# Translocase of outer mitochondrial membrane 70 (TOMM70), Canis lupus

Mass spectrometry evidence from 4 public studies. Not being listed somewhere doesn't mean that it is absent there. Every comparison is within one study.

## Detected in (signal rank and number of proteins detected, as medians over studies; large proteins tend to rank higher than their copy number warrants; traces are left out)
• endothelial colony-forming cells	#1800 of 7200 (1 study)
• MDCK cells (Canis lupus familiaris with Influenza A virus)	#880 of 1300 (1 study)
• SI-6 cells (Canis lupus familiaris with Influenza A virus)	#940 of 1300 (1 study)

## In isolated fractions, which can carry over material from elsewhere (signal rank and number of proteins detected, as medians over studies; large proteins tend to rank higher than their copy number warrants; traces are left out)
• jejunum, mucus	#890 of 3500 (1 study)
• distal colon, mucus	#1000 of 3600 (1 study)

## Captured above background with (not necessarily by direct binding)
• claudin 15 pull-down vs GFP alone, in anti-GFP pull-downs from MDCK-C7 cells expressing tagged human claudins or GFP: 2.4x (n=4)